**Bos taurus Serpin B8 (SERPINB8) [Q5BIR5]**

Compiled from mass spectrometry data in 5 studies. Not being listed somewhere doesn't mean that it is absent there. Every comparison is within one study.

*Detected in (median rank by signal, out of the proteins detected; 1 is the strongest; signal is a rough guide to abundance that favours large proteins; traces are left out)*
  myoblasts; rank 1000 of 4800 (1 study)
  granulosa cells; rank 1300 of 4100 (1 study)
  soft palate epithelial cells (Bos taurus with Foot-and-mouth disease virus); rank 1100 of 2400 (1 study)
  cumulus cells; rank 1100 of 2100 (1 study)
  rumen epithelium; rank 1500 of 3000 (1 study)